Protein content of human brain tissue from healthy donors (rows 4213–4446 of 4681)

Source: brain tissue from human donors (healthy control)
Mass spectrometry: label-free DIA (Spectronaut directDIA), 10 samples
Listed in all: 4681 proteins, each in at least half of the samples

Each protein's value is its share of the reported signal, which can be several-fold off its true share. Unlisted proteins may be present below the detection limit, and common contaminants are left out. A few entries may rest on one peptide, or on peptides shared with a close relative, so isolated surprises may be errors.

Rank	Gene	Protein	Amount (ppm)	Seen in
4213	HPS3	BLOC-2 complex member HPS3	3.7	5/10
4214	SNAP47	Synaptosomal-associated protein 47	3.7	9/10
4215	MRS2	Magnesium transporter MRS2 homolog, mitochondrial	3.7	9/10
4216	ELP6	Elongator complex protein 6	3.7	5/10
4217	CABLES1	CDK5 and ABL1 enzyme substrate 1	3.7	7/10
4218	TASOR	Protein TASOR	3.7	8/10
4219	AKAP1	A-kinase anchor protein 1, mitochondrial	3.7	6/10
4220	DPAGT1	UDP-N-acetylglucosamine--dolichyl-phosphate N-acetylglucosaminephosphotransferase	3.7	10/10
4221	TSR3	18S rRNA aminocarboxypropyltransferase	3.7	7/10
4222	IPO8	Importin-8	3.7	7/10
4223	INTS11	Integrator complex subunit 11	3.7	6/10
4224	HEATR5B	HEAT repeat-containing protein 5B	3.6	9/10
4225	GTF3C4	General transcription factor 3C polypeptide 4	3.6	7/10
4226	SLC7A3	Cationic amino acid transporter 3	3.6	7/10
4227	TRAF3	TNF receptor-associated factor 3	3.6	7/10
4228	WWP2	NEDD4-like E3 ubiquitin-protein ligase WWP2	3.6	9/10
4229	MCM2	DNA replication licensing factor MCM2	3.6	5/10
4230	HTD2	Hydroxyacyl-thioester dehydratase type 2, mitochondrial	3.6	10/10
4231	BHMT	Betaine--homocysteine S-methyltransferase 1	3.6	9/10
4232	LONP2	Lon protease homolog 2, peroxisomal	3.6	7/10
4233	MRPS14	Small ribosomal subunit protein uS14m	3.6	8/10
4234	SPATS2	Spermatogenesis-associated serine-rich protein 2	3.6	9/10
4235	NDE1	Nuclear distribution protein nudE homolog 1	3.6	5/10
4236	CTNNAL1	Alpha-catulin	3.6	6/10
4237	GIMAP1	GTPase IMAP family member 1	3.6	10/10
4238	JAGN1	Protein jagunal homolog 1	3.5	7/10
4239	GNAL	Guanine nucleotide-binding protein G(olf) subunit alpha	3.5	8/10
4240	PLEKHF1	Pleckstrin homology domain-containing family F member 1	3.5	8/10
4241	AP5M1	AP-5 complex subunit mu-1	3.5	5/10
4242	PRKAB2	5'-AMP-activated protein kinase subunit beta-2	3.5	7/10
4243	SLC30A7	Zinc transporter 7	3.5	6/10
4244	DDB2	DNA damage-binding protein 2	3.5	5/10
4245	CDK18	Cyclin-dependent kinase 18	3.5	9/10
4246	RTF2	Replication termination factor 2	3.5	8/10
4247	GPN3	GPN-loop GTPase 3	3.5	7/10
4248	ZC3HC1	Zinc finger C3HC-type protein 1	3.4	9/10
4249	PTGIS	Prostacyclin synthase	3.4	9/10
4250	PRR7	Proline-rich protein 7	3.4	6/10
4251	TNFRSF10B	Tumor necrosis factor receptor superfamily member 10B	3.4	7/10
4252	BLOC1S6	Biogenesis of lysosome-related organelles complex 1 subunit 6	3.4	10/10
4253	MED1	Mediator of RNA polymerase II transcription subunit 1	3.4	9/10
4254	MYBBP1A	Myb-binding protein 1A	3.4	10/10
4255	SLC46A1	Proton-coupled folate transporter	3.3	9/10
4256	DNLZ	DNL-type zinc finger protein	3.3	9/10
4257	SASH1	SAM and SH3 domain-containing protein 1	3.3	6/10
4258	PRR3	Proline-rich protein 3	3.3	8/10
4259	GLCCI1	Glucocorticoid-induced transcript 1 protein	3.3	10/10
4260	VPS13B	Intermembrane lipid transfer protein VPS13B	3.3	6/10
4261	WRNIP1	ATPase WRNIP1	3.3	6/10
4262	KIF5A	Kinesin heavy chain isoform 5A	3.3	9/10
4263	HSPA14	Heat shock 70 kDa protein 14	3.3	7/10
4264	AKT1	RAC-alpha serine/threonine-protein kinase	3.3	9/10
4265	EXOSC5	Exosome complex component RRP46	3.3	8/10
4266	PTPRO	Receptor-type tyrosine-protein phosphatase O	3.3	10/10
4267	DMWD	Dystrophia myotonica WD repeat-containing protein	3.3	8/10
4268	COA5	Cytochrome c oxidase assembly factor 5	3.3	7/10
4269	GRIK3	Glutamate receptor ionotropic, kainate 3	3.3	9/10
4270	HSP90AA2P	Heat shock protein HSP 90-alpha A2	3.3	6/10
4271	GPR155	Lysosomal cholesterol signaling protein	3.3	9/10
4272	PGPEP1	Pyroglutamyl-peptidase 1	3.3	10/10
4273	ELP4	Elongator complex protein 4	3.2	6/10
4274	CNOT9	CCR4-NOT transcription complex subunit 9	3.2	6/10
4275	OSBP2	Oxysterol-binding protein 2	3.2	8/10
4276	DPF3	Zinc finger protein DPF3	3.2	7/10
4277	SSTR2	Somatostatin receptor type 2	3.2	7/10
4278	FZD3	Frizzled-3	3.2	6/10
4279	RAB3IP	Rab-3A-interacting protein	3.2	8/10
4280	CBX4	E3 SUMO-protein ligase CBX4	3.2	6/10
4281	ALG3	Dol-P-Man:Man(5)GlcNAc(2)-PP-Dol alpha-1,3-mannosyltransferase	3.2	9/10
4282	SRPK1	SRSF protein kinase 1	3.2	8/10
4283	CROT	Peroxisomal carnitine O-octanoyltransferase	3.2	10/10
4284	RABL2A/RABL2B	Rab-like protein 2A	3.1	5/10
4285	GOPC	Golgi-associated PDZ and coiled-coil motif-containing protein	3.1	6/10
4286	NR5A2	Nuclear receptor subfamily 5 group A member 2	3.1	6/10
4287	UBE2L6	Ubiquitin/ISG15-conjugating enzyme E2 L6	3.1	10/10
4288	GJB2	Gap junction beta-2 protein	3.1	8/10
4289	KDM8	Bifunctional peptidase and arginyl-hydroxylase JMJD5	3.1	9/10
4290	RING1	E3 ubiquitin-protein ligase RING1	3.1	7/10
4291	PDE8A	High affinity cAMP-specific and IBMX-insensitive 3',5'-cyclic phosphodiesterase 8A	3.1	8/10
4292	WDFY4	WD repeat- and FYVE domain-containing protein 4	3.1	6/10
4293	IREB2	Iron-responsive element-binding protein 2	3.1	6/10
4294	DNAL1	Dynein axonemal light chain 1	3.1	7/10
4295	GTPBP3	5-taurinomethyluridine-[tRNA] synthase subunit GTPB3, mitochondrial	3.1	7/10
4296	IMPDH1	Inosine-5'-monophosphate dehydrogenase 1	3.1	6/10
4297	MRGBP	MRG/MORF4L-binding protein	3	9/10
4298	MCOLN1	Mucolipin-1	3	10/10
4299	RUSC2	AP-4 complex accessory subunit RUSC2	3	5/10
4300	RSF1	Remodeling and spacing factor 1	3	9/10
4301	LIG3	DNA ligase 3	3	10/10
4302	TBL1XR1	F-box-like/WD repeat-containing protein TBL1XR1	3	7/10
4303	RBMXL1	RNA binding motif protein, X-linked-like-1	3	10/10
4304	SAMD8	Sphingomyelin synthase-related protein 1	3	7/10
4305	IFIT1	Antiviral innate immune response effector IFIT1	3	6/10
4306	FAM8A1	Protein FAM8A1	3	10/10
4307	CDK11B	Cyclin-dependent kinase 11B	3	7/10
4308	PGAP4	GPI-N-acetylgalactosamine transferase PGAP4	3	6/10
4309	BAIAP3	BAI1-associated protein 3	3	5/10
4310	GABARAP	Gamma-aminobutyric acid receptor-associated protein	3	5/10
4311	CFDP1	Craniofacial development protein 1	2.9	6/10
4312	CDC23	Cell division cycle protein 23 homolog	2.9	5/10
4313	UBL5	Ubiquitin-like protein 5	2.9	7/10
4314	HEATR3	HEAT repeat-containing protein 3	2.9	6/10
4315	COQ8A	Atypical kinase COQ8A, mitochondrial	2.9	5/10
4316	SAAL1	Protein SAAL1	2.9	10/10
4317	PDE10A	cAMP and cAMP-inhibited cGMP 3',5'-cyclic phosphodiesterase 10A	2.9	7/10
4318	CMTM3	CKLF-like MARVEL transmembrane domain-containing protein 3	2.9	8/10
4319	STARD5	StAR-related lipid transfer protein 5	2.9	9/10
4320	DDX10	Probable ATP-dependent RNA helicase DDX10	2.9	7/10
4321	RASGEF1A	Ras-GEF domain-containing family member 1A	2.9	9/10
4322	ATAT1	Alpha-tubulin N-acetyltransferase 1	2.9	9/10
4323	NSMAF	Protein FAN	2.8	8/10
4324	PAFAH2	Platelet-activating factor acetylhydrolase 2, cytoplasmic	2.8	5/10
4325	FTSJ3	pre-rRNA 2'-O-ribose RNA methyltransferase FTSJ3	2.8	5/10
4326	TFDP1	Transcription factor Dp-1	2.8	6/10
4327	CPSF4	Cleavage and polyadenylation specificity factor subunit 4	2.8	5/10
4328	SZT2	KICSTOR complex protein SZT2	2.8	6/10
4329	RPS6KA5	Ribosomal protein S6 kinase alpha-5	2.8	5/10
4330	FAIM2	Protein lifeguard 2	2.8	6/10
4331	USP25	Ubiquitin carboxyl-terminal hydrolase 25	2.8	8/10
4332	ZDHHC4	Palmitoyltransferase ZDHHC4	2.8	8/10
4333	DHX58	ATP-dependent RNA helicase DHX58	2.8	7/10
4334	TLCD1	TLC domain-containing protein 1	2.8	7/10
4335	MED23	Mediator of RNA polymerase II transcription subunit 23	2.8	6/10
4336	CDC27	Cell division cycle protein 27 homolog	2.8	5/10
4337	SLC2A4	Solute carrier family 2, facilitated glucose transporter member 4	2.8	6/10
4338	DENND1A	DENN domain-containing protein 1A	2.8	8/10
4339	PHIP	PH-interacting protein	2.8	7/10
4340	ATN1	Atrophin-1	2.8	7/10
4341	ZC3H4	Zinc finger CCCH domain-containing protein 4	2.7	9/10
4342	NUP37	Nucleoporin Nup37	2.7	5/10
4343	SBNO1	Protein strawberry notch homolog 1	2.7	8/10
4344	MAEA	E3 ubiquitin-protein transferase MAEA	2.7	6/10
4345	CCND3	G1/S-specific cyclin-D3	2.7	6/10
4346	RAPGEF4	Rap guanine nucleotide exchange factor 4	2.7	5/10
4347	SHB	SH2 domain-containing adapter protein B	2.7	6/10
4348	RPS29	Small ribosomal subunit protein uS14	2.7	5/10
4349	KPTN	KICSTOR complex protein kaptin	2.7	10/10
4350	TNS2	Tensin-2	2.6	7/10
4351	USP20	Ubiquitin carboxyl-terminal hydrolase 20	2.6	9/10
4352	HPF1	Histone PARylation factor 1	2.6	8/10
4353	SLC36A1	Proton-coupled amino acid transporter 1	2.6	6/10
4354	TSPAN13	Tetraspanin-13	2.6	6/10
4355	YTHDC1	YTH domain-containing protein 1	2.6	6/10
4356	NABP2	SOSS complex subunit B1	2.6	7/10
4357	ZNFX1	NFX1-type zinc finger-containing protein 1	2.6	9/10
4358	KCNT1	Potassium channel subfamily T member 1	2.6	10/10
4359	TM7SF3	Transmembrane 7 superfamily member 3	2.6	8/10
4360	SLC1A5	Neutral amino acid transporter B(0)	2.6	8/10
4361	LENG1	Leukocyte receptor cluster member 1	2.6	9/10
4362	STRIP2	Striatin-interacting protein 2	2.6	7/10
4363	SUPT6H	Transcription elongation factor SPT6	2.6	8/10
4364	CFAP298	Cilia- and flagella-associated protein 298	2.6	8/10
4365	PPP1R14B	Protein phosphatase 1 regulatory subunit 14B	2.6	10/10
4366	FBXL8	F-box/LRR-repeat protein 8	2.6	6/10
4367	GPALPP1	GPALPP motifs-containing protein 1	2.5	6/10
4368	DCK	Deoxycytidine kinase	2.5	9/10
4369	BICD2	Protein bicaudal D homolog 2	2.5	6/10
4370	POMT2	Protein O-mannosyl-transferase 2	2.5	6/10
4371	IFT140	Intraflagellar transport protein 140 homolog	2.5	5/10
4372	DPF2	Zinc finger protein ubi-d4	2.5	5/10
4373	SNX19	Sorting nexin-19	2.5	7/10
4374	LRCH4	Leucine-rich repeat and calponin homology domain-containing protein 4	2.5	8/10
4375	ZNF366	Zinc finger protein 366	2.5	5/10
4376	SHROOM2	Protein Shroom2	2.5	7/10
4377	MTCL2	Microtubule cross-linking factor 2	2.5	5/10
4378	UNC5A	Netrin receptor UNC5A	2.5	5/10
4379	AP5B1	AP-5 complex subunit beta-1	2.5	9/10
4380	HYPK	Huntingtin-interacting protein K	2.5	9/10
4381	TACC2	Transforming acidic coiled-coil-containing protein 2	2.4	8/10
4382	RTKN	Rhotekin	2.4	7/10
4383	RRP12	RRP12-like protein	2.4	9/10
4384	SNX14	Sorting nexin-14	2.4	7/10
4385	ALG2	Alpha-1,3/1,6-mannosyltransferase ALG2	2.4	6/10
4386	LLGL2	LLGL scribble cell polarity complex component 2	2.4	5/10
4387	NME4	Nucleoside diphosphate kinase, mitochondrial	2.4	5/10
4388	NDOR1	NADPH-dependent diflavin oxidoreductase 1	2.4	6/10
4389	MSRB3	Methionine-R-sulfoxide reductase B3	2.3	8/10
4390	LRRC1	Leucine-rich repeat-containing protein 1	2.3	8/10
4391	PPP1R8	Nuclear inhibitor of protein phosphatase 1	2.3	7/10
4392	IMMP2L	Mitochondrial inner membrane protease subunit 2	2.3	7/10
4393	ZC3H14	Zinc finger CCCH domain-containing protein 14	2.3	7/10
4394	KMT2A	Histone-lysine N-methyltransferase 2A	2.3	8/10
4395	MAST2	Microtubule-associated serine/threonine-protein kinase 2	2.3	5/10
4396	TCEAL6	Transcription elongation factor A protein-like 6	2.3	6/10
4397	MRPS21	Small ribosomal subunit protein bS21m	2.3	5/10
4398	SGSM2	Small G protein signaling modulator 2	2.3	8/10
4399	MAD1L1	Mitotic spindle assembly checkpoint protein MAD1	2.3	5/10
4400	DDX21	Nucleolar RNA helicase 2	2.3	5/10
4401	PRORP	Mitochondrial ribonuclease P catalytic subunit	2.3	9/10
4402	KBTBD6	Kelch repeat and BTB domain-containing protein 6	2.3	6/10
4403	TSC1	Hamartin	2.3	8/10
4404	APBA2	Amyloid-beta A4 precursor protein-binding family A member 2	2.3	9/10
4405	VIRMA	Protein virilizer homolog	2.3	9/10
4406	HIF1AN	Hypoxia-inducible factor 1-alpha inhibitor	2.2	7/10
4407	ZDHHC21	Palmitoyltransferase ZDHHC21	2.2	7/10
4408	IFT172	Intraflagellar transport protein 172 homolog	2.2	6/10
4409	KDM3B	Lysine-specific demethylase 3B	2.2	7/10
4410	TNK1	Non-receptor tyrosine-protein kinase TNK1	2.2	9/10
4411	SEC14L3	SEC14-like protein 3	2.2	6/10
4412	NHSL1	NHS-like protein 1	2.2	10/10
4413	ZBBX	Zinc finger B-box domain-containing protein 1	2.2	5/10
4414	CACNG7	Voltage-dependent calcium channel gamma-7 subunit	2.2	6/10
4415	CSNK1G1	Casein kinase I isoform gamma-1	2.2	6/10
4416	CASC3	Protein CASC3	2.2	6/10
4417	GPR151	G-protein coupled receptor 151	2.2	6/10
4418	FAM118A	Protein FAM118A	2.2	6/10
4419	FCHO1	F-BAR domain only protein 1	2.1	8/10
4420	ARMC6	Armadillo repeat-containing protein 6	2.1	10/10
4421	JTB	Protein JTB	2.1	8/10
4422	MYORG	Myogenesis-regulating glycosidase	2.1	8/10
4423	NHSL3	NHS-like protein 3	2.1	6/10
4424	MCC	Colorectal mutant cancer protein	2.1	6/10
4425	RFC4	Replication factor C subunit 4	2.1	5/10
4426	NHP2	H/ACA ribonucleoprotein complex subunit 2	2.1	7/10
4427	CYB5R4	Cytochrome b5 reductase 4	2.1	8/10
4428	KCTD9	BTB/POZ domain-containing protein KCTD9	2.1	7/10
4429	BNIP2	BCL2/adenovirus E1B 19 kDa protein-interacting protein 2	2.1	5/10
4430	KANK1	KN motif and ankyrin repeat domain-containing protein 1	2.1	5/10
4431	VAV2	Guanine nucleotide exchange factor VAV2	2.1	9/10
4432	ARG1	Arginase-1	2.1	5/10
4433	RFC1	Replication factor C subunit 1	2.1	7/10
4434	HEATR5A	HEAT repeat-containing protein 5A	2	7/10
4435	RASGRF2	Ras-specific guanine nucleotide-releasing factor 2	2	7/10
4436	KCNJ10	ATP-sensitive inward rectifier potassium channel 10	2	9/10
4437	PLEKHA7	Pleckstrin homology domain-containing family A member 7	2	8/10
4438	CCKBR	Gastrin/cholecystokinin type B receptor	2	9/10
4439	EFS	Embryonal Fyn-associated substrate	2	7/10
4440	SDC3	Syndecan-3	2	5/10
4441	NAT10	RNA cytidine acetyltransferase	2	10/10
4442	SLC52A2	Solute carrier family 52, riboflavin transporter, member 2	2	5/10
4443	GLIPR1L1	GLIPR1-like protein 1	2	6/10
4444	CENPI	Centromere protein I	2	6/10
4445	FBXL2	F-box/LRR-repeat protein 2	2	9/10
4446	CIZ1	Cip1-interacting zinc finger protein	2	6/10